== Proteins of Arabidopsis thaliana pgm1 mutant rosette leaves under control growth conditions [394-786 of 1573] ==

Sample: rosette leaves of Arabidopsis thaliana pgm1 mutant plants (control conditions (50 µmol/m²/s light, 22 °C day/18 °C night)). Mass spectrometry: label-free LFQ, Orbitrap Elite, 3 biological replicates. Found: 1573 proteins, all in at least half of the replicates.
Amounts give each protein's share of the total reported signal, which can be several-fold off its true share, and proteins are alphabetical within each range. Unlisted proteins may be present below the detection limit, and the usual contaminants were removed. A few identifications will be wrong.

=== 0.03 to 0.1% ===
• AAE3 – Oxalate--CoA ligase
• APXS – L-ascorbate peroxidase S, chloroplastic/mitochondrial
• At2g32240 – FUNCTIONS IN: molecular_function unknown
• AT5G16660.2 – unknown protein
• PAE7 – Pectin acetylesterase 7
• PPC3-1.2 – Probable protein phosphatase 2C 20
• RPL24 – Large ribosomal subunit protein uL24c
• RPL3A – Large ribosomal subunit protein uL3c
• SAM1 – S-adenosylmethionine synthase 1
• XYL1 – Alpha-xylosidase 1

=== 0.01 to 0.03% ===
• AAC1 – ADP,ATP carrier protein 1, mitochondrial
• ABCI8 – Iron-sulfur cluster assembly SufBD family protein ABCI8, chloroplastic
• ACCT2 – Acetyl-CoA acetyltransferase 2
• ACLB-2 – ATP-citrate synthase beta chain protein 2
• ACO1 – Aconitate hydratase 1
• ACR11 – ACT domain-containing protein ACR11
• ACT7 – Actin-7
• ADF2 – Actin-depolymerizing factor 2
• AED3 – Aspartyl protease AED3
• AGT1 – Serine--glyoxylate aminotransferase
• AIG2B – Protein AIG2 B
• AIP1-2 – Actin-interacting protein 1-2
• AKR2A – Ankyrin repeat domain-containing protein 2A
• ALAAT1 – Alanine aminotransferase 1, mitochondrial
• ALDH2C4 – Aldehyde dehydrogenase family 2 member C4
• ALDH5F1 – Succinate-semialdehyde dehydrogenase, mitochondrial
• ALDH6B2 – Methylmalonate-semialdehyde dehydrogenase [acylating], mitochondrial
• AMC4 – Metacaspase-4
• ANN2 – Annexin D2
• APS2 – ATP sulfurylase 2
• ARD3 – Acireductone dioxygenase 3
• ASP1 – Aspartate aminotransferase, mitochondrial
• ASP2 – Aspartate aminotransferase, cytoplasmic isozyme 1
• ASP5 – Aspartate aminotransferase, chloroplastic
• AT1G01800 – NAD(P)-binding Rossmann-fold superfamily protein
• AT1G12230 – Aldolase superfamily protein
• At1g14810 – semialdehyde dehydrogenase family protein
• AT1G18070 – Translation elongation factor EF1A/initiation factor IF2gamma family protein
• At1g27090 – glycine-rich protein
• At1g29880 – Glycine--tRNA ligase, mitochondrial 1
• At1g42960 – expressed protein localized to the inner membrane of the chloroplast.
• AT1G52730 – Transducin/WD40 repeat-like superfamily protein
• At1g54690/At1g08880 – Probable histone H2AXb
• At1g58270 – TRAF-like family protein
• At1g60710 – Probable aldo-keto reductase 4
• At1g62780 – unknown protein
• At1g66100 – Probable thionin-2.4
• At1g66430 – Probable fructokinase-6, chloroplastic
• AT1G67350 – unknown protein
• At1g70730 – Probable phosphoglucomutase, cytoplasmic 2
• At1g71500 – Rieske (2Fe-2S) domain-containing protein
• At1g73110 – P-loop containing nucleoside triphosphate hydrolases superfamily protein
• At1g75280 – Isoflavone reductase homolog P3
• At1g77060 – Carboxyvinyl-carboxyphosphonate phosphorylmutase, chloroplastic
• At1g78850 – EP1-like glycoprotein 3
• At2g03420 – unknown protein
• At2g20760 – Clathrin light chain 1
• At2g25970 – KH domain-containing protein
• At2g27680 – NAD(P)-linked oxidoreductase superfamily protein
• At2g30170 – Probable protein phosphatase 2C 26
• AT2G30200.1 – catalytics
• AT2G35040 – AICARFT/IMPCHase bienzyme family protein
• At2g40660 – Nucleic acid-binding, OB-fold-like protein
• At2g42690 – Phospholipase A1-IIdelta
• At2g44310 – Calcium-binding EF-hand family protein
• At3g02770 – Putative 4-hydroxy-4-methyl-2-oxoglutarate aldolase 1
• At3g04600 – Tryptophan--tRNA ligase, cytoplasmic
• At3g05900 – neurofilament protein-related
• At3g07470 – Protein of unknown function, DUF538
• AT3G07480.1 – 2Fe-2S ferredoxin-like superfamily protein
• At3g08740 – elongation factor P (EF-P) family protein
• AT3G11930 – Adenine nucleotide alpha hydrolases-like superfamily protein
• AT3G12050 – Aha1 domain-containing protein
• At3g13860 – Chaperonin CPN60-like 2, mitochondrial
• AT3G19010 – 2-oxoglutarate (2OG) and Fe(II)-dependent oxygenase superfamily protein
• AT3G23700.1 – Nucleic acid-binding proteins superfamily
• At3g49470 – Nascent polypeptide-associated complex subunit alpha-like protein 2
• AT3G52500.1 – Eukaryotic aspartyl protease family protein
• AT3G52990 – Pyruvate kinase family protein
• At3g54400 – Eukaryotic aspartyl protease family protein
• At3g55410 – 2-oxoglutarate dehydrogenase, E1 component
• At3g58140 – Phenylalanine--tRNA ligase, chloroplastic/mitochondrial
• At3g58610 – Ketol-acid reductoisomerase, chloroplastic
• At3g62530 – ARM repeat superfamily protein
• At3g63540 – Thylakoid lumenal 19 kDa protein, chloroplastic
• AT4G09040 – RNA-binding (RRM/RBD/RNP motifs) family protein
• At4g10300 – RmlC-like cupins superfamily protein
• At4g10480 – Nascent polypeptide-associated complex subunit alpha-like protein 4
• At4g18440 – L-Aspartase-like family protein
• AT4G18810 – NAD(P)-binding Rossmann-fold superfamily protein
• At4g24930 – Thylakoid lumenal 17.9 kDa protein, chloroplastic
• At4g28440 – Uncharacterized protein At4g28440
• At4g39970 – Haloacid dehalogenase-like hydrolase domain-containing protein At4g39970
• AT5G11200 – DEAD/DEAH box RNA helicase family protein
• AT5G13420.1 – Aldolase-type TIM barrel family protein
• At5g13450 – ATP synthase subunit O, mitochondrial
• At5g16400 – Thioredoxin F2, chloroplastic
• At5g37475 – Translation initiation factor eIF3 subunit
• AT5G42070.1 – unknown protein
• At5g42765 – INVOLVED IN: biological_process unknown
• At5g43830 – Aluminium induced protein with YGL and LRDR motifs
• At5g45170 – Haloacid dehalogenase-like hydrolase (HAD) superfamily protein
• AT5G48220 – Aldolase-type TIM barrel family protein
• At5g52840 – Probable NADH dehydrogenase [ubiquinone] 1 alpha subcomplex subunit 5, mitochondrial
• At5g53140 – Probable protein phosphatase 2C 76
• At5g57040 – Lactoylglutathione lyase / glyoxalase I family protein
• At5g63680 – Pyruvate kinase family protein
• AT5G64130 – cAMP-regulated phosphoprotein 19-related protein
• At5g64460 – Phosphoglycerate mutase-like protein 1
• AT5G66530 – Galactose mutarotase-like superfamily protein
• ATP1 – Probable pterin-4-alpha-carbinolamine dehydratase, chloroplastic
• ATPC – ATP synthase subunit gamma, mitochondrial
• ATS1 – Glycerol-3-phosphate acyltransferase, chloroplastic
• ATTI6 – Defensin-like protein 197
• ATX1 – Copper transport protein ATX1
• AXS1 – UDP-D-apiose/UDP-D-xylose synthase 1
• BAM3 – Beta-amylase 3, chloroplastic
• BCCP1 – Biotin carboxyl carrier protein of acetyl-CoA carboxylase 1, chloroplastic
• BGLU18 – Beta-D-glucopyranosyl abscisate beta-glucosidase
• BPA1 – Binding partner of ACD11 1
• BTR1 – Protein BTR1
• CAD4 – Cinnamyl alcohol dehydrogenase 4
• CAM6/CAM7 – Calmodulin-6
• CAO – Signal recognition particle 43 kDa protein, chloroplastic
• CAP1 – Cyclase-associated protein 1
• CARB – Carbamoyl phosphate synthase arginine-specific large chain, chloroplastic
• CCaP2 – Cytosolic calcium-binding protein 2
• CCOAOMT1 – Caffeoyl-CoA O-methyltransferase 1
• CCT1 – T-complex protein 1 subunit alpha
• CCT2 – T-complex protein 1 subunit beta
• CCT3 – T-complex protein 1 subunit gamma
• CCT5 – T-complex protein 1 subunit epsilon
• CCT7 – T-complex protein 1 subunit eta
• CCT8 – T-complex protein 1 subunit theta
• CDSP32 – Thioredoxin-like protein CDSP32, chloroplastic
• CEQORH – Chloroplast envelope quinone oxidoreductase homolog
• CFBP1 – Fructose-1,6-bisphosphatase 1, chloroplastic
• CHL – Chloroplastic lipocalin
• CIB22 – NADH dehydrogenase [ubiquinone] 1 beta subcomplex subunit 9
• CLPB3 – Chaperone protein ClpB3, chloroplastic
• CLPP5 – ATP-dependent Clp protease proteolytic subunit 5, chloroplastic
• CLPR1 – ATP-dependent Clp protease proteolytic subunit-related protein 1, chloroplastic
• CLPR3 – ATP-dependent Clp protease proteolytic subunit-related protein 3, chloroplastic
• CLPT1 – ATP-dependent Clp protease ATP-binding subunit CLPT1, chloroplastic
• CLPT2 – ATP-dependent Clp protease ATP-binding subunit CLPT2, chloroplastic
• CML27 – Probable calcium-binding protein CML27
• CP31B – RNA-binding protein CP31B, chloroplastic
• CP33 – RNA-binding protein CP33, chloroplastic
• CPN10-2 – 10 kDa chaperonin 2, chloroplastic
• CPN60 – Chaperonin CPN60, mitochondrial
• CRRSP38 – Cysteine-rich repeat secretory protein 38
• CXE12 – Probable carboxylesterase 12
• CYCLASE1/CYCLASE3 – Cyclase-like protein 1
• CYP18-3 – Peptidyl-prolyl cis-trans isomerase CYP18-3
• CYP26-2 – Peptidyl-prolyl cis-trans isomerase CYP26-2, chloroplastic
• CYP28 – Peptidyl-prolyl cis-trans isomerase CYP28, chloroplastic
• CYP37 – Peptidyl-prolyl cis-trans isomerase CYP37, chloroplastic
• CYS4 – Cysteine proteinase inhibitor 4
• DAP – LL-diaminopimelate aminotransferase, chloroplastic
• DAPF – Diaminopimelate epimerase, chloroplastic
• DCP5 – Protein decapping 5
• DDI1 – Protein DNA-DAMAGE INDUCIBLE 1
• DEGP5 – Protease Do-like 5, chloroplastic
• DHAD – Dihydroxy-acid dehydratase, chloroplastic
• DJ1A – Protein DJ-1 homolog A
• DPE2 – 4-alpha-glucanotransferase DPE2
• DRP2B – Dynamin-2B
• DRT102 – DNA damage-repair/toleration protein DRT102
• DSK2B – Ubiquitin domain-containing protein DSK2b
• DXR – 1-deoxy-D-xylulose 5-phosphate reductoisomerase, chloroplastic
• EBP1 – ERBB-3 BINDING PROTEIN 1
• ECT2 – YTH domain-containing protein ECT2
• EIF(ISO)4G1 – Eukaryotic translation initiation factor isoform 4G-1
• EIF2B – Eukaryotic translation initiation factor 2 subunit beta
• EIF4G – Eukaryotic translation initiation factor 4G
• EMB2360 – Glutathione reductase, chloroplastic
• EMB86 – Alanine--tRNA ligase, chloroplastic/mitochondrial
• ERD10 – Dehydrin ERD10
• FAP1 – Fatty-acid-binding protein 1
• FBA3 – Fructose-bisphosphate aldolase 3, chloroplastic
• FFC – Signal recognition particle subunit SRP54, chloroplastic
• FKBP13 – Peptidyl-prolyl cis-trans isomerase FKBP13, chloroplastic
• FKBP15-2 – Peptidyl-prolyl cis-trans isomerase FKBP15-2
• FKBP16-3 – Peptidyl-prolyl cis-trans isomerase FKBP16-3, chloroplastic
• FKBP16-4 – Peptidyl-prolyl cis-trans isomerase FKBP16-4, chloroplastic
• FKBP19 – Peptidyl-prolyl cis-trans isomerase FKBP19, chloroplastic
• FKBP62 – Peptidyl-prolyl cis-trans isomerase FKBP62
• FLA1 – Fasciclin-like arabinogalactan protein 1
• FOLD4 – Bifunctional protein FolD 4, chloroplastic
• FQR1/At4g27270 – NAD(P)H dehydrogenase (quinone) FQR1
• FTRA1 – Ferredoxin-thioredoxin reductase subunit A1, chloroplastic
• FTSH5 – ATP-dependent zinc metalloprotease FTSH 5, chloroplastic
• FTSZ1 – Cell division protein FtsZ homolog 1, chloroplastic
• FUM1 – Fumarate hydratase 1, mitochondrial
• GAMMACA2 – Gamma carbonic anhydrase 2, mitochondrial
• GAMMACA3 – Gamma carbonic anhydrase 3, mitochondrial
• GATB – Glutamyl-tRNA(Gln) amidotransferase subunit B, chloroplastic/mitochondrial
• GDI2 – Guanosine nucleotide diphosphate dissociation inhibitor 2
• GDPDL1 – Glycerophosphodiester phosphodiesterase GDPDL1
• GLDP2 – Glycine dehydrogenase (decarboxylating) 2, mitochondrial
• GLN1-2 – Glutamine synthetase cytosolic isozyme 1-2
• GLX1 – Lactoylglutathione lyase GLX1
• GLY3 – Persulfide dioxygenase ETHE1 homolog, mitochondrial
• GLYR2 – Glyoxylate/succinic semialdehyde reductase 2, chloroplastic
• GPX1 – Phospholipid hydroperoxide glutathione peroxidase 1, chloroplastic
• GRF10 – 14-3-3-like protein GF14 epsilon
• GRF2 – 14-3-3-like protein GF14 omega
• GRF4 – 14-3-3-like protein GF14 phi
• GRF6/GRF8 – 14-3-3-like protein G-BOX factor 14 lambda
• GRF7 – 14-3-3-like protein GF14 nu
• GRF9 – 14-3-3-like protein GF14 mu
• GRP3 – Glycine-rich protein 3
• GRXC4 – Glutaredoxin-C4
• GRXS14 – Monothiol glutaredoxin-S14, chloroplastic
• GSA1 – Glutamate-1-semialdehyde 2,1-aminomutase 1, chloroplastic
• GSTF10 – Glutathione S-transferase F10
• GSTF6/GSTF7 – Glutathione S-transferase F6
• GSTL2 – Glutathione S-transferase L2, chloroplastic
• GSTU19 – Glutathione S-transferase U19
• HCF173 – Protein HIGH CHLOROPHYLL FLUORESCENCE PHENOTYPE 173, chloroplastic
• HCF244 – Protein HIGH CHLOROPHYLL FLUORESCENCE PHENOTYPE 244, chloroplastic
• HEME2 – Uroporphyrinogen decarboxylase 2, chloroplastic
• HHL1 – Protein HHL1, chloroplastic
• HINT1 – Adenylylsulfatase HINT1
• HISN4 – Imidazole glycerol phosphate synthase hisHF, chloroplastic
• HOL1 – Thiocyanate methyltransferase 1
• HOP1 – Hsp70-Hsp90 organizing protein 1
• HOP2 – Hsp70-Hsp90 organizing protein 2
• HSBP – Heat shock factor-binding protein
• IAR4 – Pyruvate dehydrogenase E1 component subunit alpha-2, mitochondrial
• IDH1/IDH3 – Isocitrate dehydrogenase [NAD] regulatory subunit 1, mitochondrial
• IMDH2 – 3-isopropylmalate dehydrogenase 2, chloroplastic
• IPMS2 – 2-isopropylmalate synthase 2, chloroplastic
• ISPD – 2-C-methyl-D-erythritol 4-phosphate cytidylyltransferase, chloroplastic
• ISPG – 4-hydroxy-3-methylbut-2-en-1-yl diphosphate synthase (ferredoxin), chloroplastic
• ISPH – 4-hydroxy-3-methylbut-2-enyl diphosphate reductase, chloroplastic
• IVD – Isovaleryl-CoA dehydrogenase, mitochondrial
• JAL5 – Jacalin-related lectin 5
• KAT5 – 3-ketoacyl-CoA thiolase 5, peroxisomal
• KDSA1 – 2-dehydro-3-deoxyphosphooctonate aldolase 1
• LAP2/LAP3 – Leucine aminopeptidase 2, chloroplastic
• LHCB1.3 – Chlorophyll a-b binding protein 1, chloroplastic
• LHCB5 – Chlorophyll a-b binding protein CP26, chloroplastic
• LQY1 – Protein disulfide-isomerase LQY1, chloroplastic
• LTD – Protein LHCP TRANSLOCATION DEFECT
• MAM1 – Methylthioalkylmalate synthase 1, chloroplastic
• MAP65-1 – 65-kDa microtubule-associated protein 1
• MBF1A/MBF1B – Multiprotein-bridging factor 1a
• MCCA – Methylcrotonoyl-CoA carboxylase subunit alpha, mitochondrial
• MDAR2 – Monodehydroascorbate reductase 2
• MES10 – Methylesterase 10
• MES2 – Methylesterase 2
• MES3 – Methylesterase 3
• METK3 – S-adenosylmethionine synthase 3
• MFP1 – MAR-binding filament-like protein 1
• MOD1 – Enoyl-[acyl-carrier-protein] reductase [NADH], chloroplastic
• ndhS – NAD(P)H-quinone oxidoreductase subunit S, chloroplastic
• NIT2/NIT1 – Nitrilase 2
• NIT3 – Nitrilase 3
• NRP1 – Nodulin-related protein 1
• NRS/ER – Bifunctional dTDP-4-dehydrorhamnose 3,5-epimerase/dTDP-4-dehydrorhamnose reductase
• NTF2 – Nuclear transport factor 2
• NTRC – NADPH-dependent thioredoxin reductase 3
• OASC – Cysteine synthase, mitochondrial
• OEP161 – Outer envelope pore protein 16-1, chloroplastic
• OOP – Organellar oligopeptidase A, chloroplastic/mitochondrial
• OTC – Ornithine transcarbamylase, chloroplastic
• P23-1 – Co-chaperone protein p23-1
• P5CSA – Delta-1-pyrroline-5-carboxylate synthase A
• PAA2 – Proteasome subunit alpha type-6-B
• PAD1 – Proteasome subunit alpha type-7-A
• PAE1/PAE2 – Proteasome subunit alpha type-5-A
• PAF1/PAF2 – Proteasome subunit alpha type-1-A
• PAP12 – Probable plastid-lipid-associated protein 12, chloroplastic
• PAP13 – Probable plastid-lipid-associated protein 13, chloroplastic
• PAP2 – Probable plastid-lipid-associated protein 2, chloroplastic
• PAP3 – Probable plastid-lipid-associated protein 3, chloroplastic
• PAP4 – Probable plastid-lipid-associated protein 4, chloroplastic
• PAP8 – Probable plastid-lipid-associated protein 8, chloroplastic
• PAP9 – Probable plastid-lipid-associated protein 9, chloroplastic
• PBB1 – Proteasome subunit beta type-7-A
• PBF1 – Proteasome subunit beta type-1
• PDIL1-2 – Protein disulfide isomerase-like 1-2
• PDIL1-4 – Protein disulfide isomerase-like 1-4
• PFP-BETA1 – Pyrophosphate--fructose 6-phosphate 1-phosphotransferase subunit beta 1
• PGD2 – 6-phosphogluconate dehydrogenase, decarboxylating 2
• PGD3 – 6-phosphogluconate dehydrogenase, decarboxylating 3, chloroplastic
• PGI1 – Glucose-6-phosphate isomerase 1, chloroplastic
• PGM1 – 2,3-bisphosphoglycerate-independent phosphoglycerate mutase 1
• PGM2 – Probable 2,3-bisphosphoglycerate-independent phosphoglycerate mutase 2
• PHOS32 – Universal stress protein PHOS32
• PHOT1 – Phototropin-1
• PHOT2 – Phototropin-2
• PHS1 – Alpha-glucan phosphorylase 1
• PKP1 – Plastidial pyruvate kinase 1, chloroplastic
• PKP2 – Plastidial pyruvate kinase 2
• PLAT2 – PLAT domain-containing protein 2
• PLDALPHA1 – Phospholipase D alpha 1
• PMDH1 – Malate dehydrogenase 1, peroxisomal
• PNP1 – Polyribonucleotide nucleotidyltransferase 1, chloroplastic
• PNSB1 – Photosynthetic NDH subunit of subcomplex B 1, chloroplastic
• POP2 – Gamma-aminobutyrate transaminase POP2, mitochondrial
• PPD1 – PsbP domain-containing protein 1, chloroplastic
• PPD3 – PsbP domain-containing protein 3, chloroplastic
• PPD4 – PsbP domain-containing protein 4, chloroplastic
• PPD6 – PsbP domain-containing protein 6, chloroplastic
• PPDK – Pyruvate, phosphate dikinase 1, chloroplastic
• PRP19B – Pre-mRNA-processing factor 19 homolog 2
• PSAT1 – Phosphoserine aminotransferase 1, chloroplastic
• PURA – Adenylosuccinate synthetase, chloroplastic
• RACK1C – Small ribosomal subunit protein RACK1x
• RANBP1A – Ran-binding protein 1 homolog a
• RANBP1C – Ran-binding protein 1 homolog c
• RBG2 – Glycine-rich RNA-binding protein 2, mitochondrial
• RCCR – Red chlorophyll catabolite reductase, chloroplastic
• RD29A – Low-temperature-induced 78 kDa protein
• RGGA – RGG repeats nuclear RNA binding protein A
• RP1 – Pyruvate, phosphate dikinase regulatory protein 1, chloroplastic
• RPL11 – Large ribosomal subunit protein uL11c
• RPL11B/RPL11A – Large ribosomal subunit protein uL5y/uL5x/uL5w
• RPL19A – Large ribosomal subunit protein eL19x
• rpl2-A – Large ribosomal subunit protein uL2cz/uL2cy
• RPL26A – Large ribosomal subunit protein uL24z
• RPL29 – Large ribosomal subunit protein uL29c
• RPL4 – Large ribosomal subunit protein uL4c
• RPL4A – Large ribosomal subunit protein uL4z
• RPL6 – Large ribosomal subunit protein uL6c
• RPL7C – Large ribosomal subunit protein uL30x
• RPN12A – 26S proteasome non-ATPase regulatory subunit 8 homolog A
• RPN3A – 26S proteasome non-ATPase regulatory subunit 3 homolog A
• RPN7 – 26S proteasome non-ATPase regulatory subunit 6 homolog
• RPS10 – Small ribosomal subunit protein uS10c
• RPS12A – Small ribosomal subunit protein eS12z
• RPS15AD/RPS15AA – Small ribosomal subunit protein uS8x
• RPS16-1 – Small ribosomal subunit protein bS16cy
• RPS17 – Small ribosomal subunit protein uS17c
• RPS18A – Small ribosomal subunit protein uS13z/uS13y/uS13x
• rps19 – Small ribosomal subunit protein uS19c
• RPS20 – Small ribosomal subunit protein bS20c
• RPS27A/RPS27B – Small ribosomal subunit protein eS27z
• RPS2B/RPS2A/RPS2D – Small ribosomal subunit protein uS5y/uS5u/uS5v
• RPS3AA – Small ribosomal subunit protein eS1z
• RPS3AB – Small ribosomal subunit protein eS1y
• RPS4B/RPS4A/RPS4D – Small ribosomal subunit protein eS4y
• RPS7B – Small ribosomal subunit protein eS7y
• RPS7C – Small ribosomal subunit protein eS7x
• RPS9B – Small ribosomal subunit protein uS4z
• RPSaA – Small ribosomal subunit protein uS2z
• RPT1A – 26S proteasome regulatory subunit 7 homolog A
• RPT3 – 26S proteasome regulatory subunit 6B homolog
• RPT6A/RPT6B – 26S proteasome regulatory subunit 8 homolog A
• SAL1 – 3'(2'),5'-bisphosphate nucleotidase 1
• SAM2 – S-adenosylmethionine synthase 2
• SBE2.2 – 1,4-alpha-glucan-branching enzyme 2-2, chloroplastic/amyloplastic
• SBT1.7 – Subtilisin-like protease SBT1.7
• SBT4.1 – Subtilisin-like protease SBT4.1
• SDH1-1 – Succinate dehydrogenase [ubiquinone] flavoprotein subunit 1, mitochondrial
• SDH2-1/SDH2-2 – Succinate dehydrogenase [ubiquinone] iron-sulfur subunit 1, mitochondrial
• SDH5 – Succinate dehydrogenase subunit 5, mitochondrial
• SGT1B – Protein SGT1 homolog B
• SHM3 – Serine hydroxymethyltransferase 3, chloroplastic
• SIR – Assimilatory sulfite reductase (ferredoxin), chloroplastic
• SKL1 – Probable inactive shikimate kinase like 1, chloroplastic
• SKP1A – SKP1-like protein 1A
• STR1 – Thiosulfate/3-mercaptopyruvate sulfurtransferase 1, mitochondrial
• SUFE1 – SufE-like protein 1, chloroplastic/mitochondrial
• SUR1 – S-alkyl-thiohydroximate lyase SUR1
• SVR3 – Putative elongation factor TypA-like SVR3, chloroplastic
• TATB – Sec-independent protein translocase protein TATB, chloroplastic
• TIC40 – Protein TIC 40, chloroplastic
• TIC62 – Protein TIC 62, chloroplastic
• TIF4A-2 – Eukaryotic initiation factor 4A-2
• TIM10 – Mitochondrial import inner membrane translocase subunit TIM10
• TIM9 – Mitochondrial import inner membrane translocase subunit TIM9
• TSN2 – Ribonuclease TUDOR 2
• TUBB6 – Tubulin beta-6 chain
• TUBB7 – Tubulin beta-7 chain
• TUBB9 – Tubulin beta-9 chain
• UEV1D – Ubiquitin-conjugating enzyme E2 variant 1D
• UGD2 – UDP-glucose 6-dehydrogenase 2
• UGD3 – UDP-glucose 6-dehydrogenase 3
• UGP1 – UTP--glucose-1-phosphate uridylyltransferase 1
• UP3 – Stress-response A/B barrel domain-containing protein UP3
• UVR8 – Ultraviolet-B receptor UVR8
• VDE1 – Violaxanthin de-epoxidase, chloroplastic
• VHA-D – V-type proton ATPase subunit D
• VHA-G1 – V-type proton ATPase subunit G1
• VHA-G2 – V-type proton ATPase subunit G2
• VLN3 – Villin-3
• VPS32.2 – Vacuolar protein sorting-associated protein 32 homolog 2
• WIN1 – Acetylornithine aminotransferase, chloroplastic/mitochondrial
• WPP2 – WPP domain-containing protein 2
• XYLA – Xylose isomerase